# ciao2b – Cytosolic iron-sulfur assembly component 2B in Danio rerio

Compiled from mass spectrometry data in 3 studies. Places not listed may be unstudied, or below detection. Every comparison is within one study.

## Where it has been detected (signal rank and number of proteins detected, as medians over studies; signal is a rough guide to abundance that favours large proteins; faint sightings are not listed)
- PAC2 cells	no. 2600 of 6400 (1 study)
- liver	no. 2500 of 5200 (1 study)
- sperm	no. 3000 of 4700 (1 study)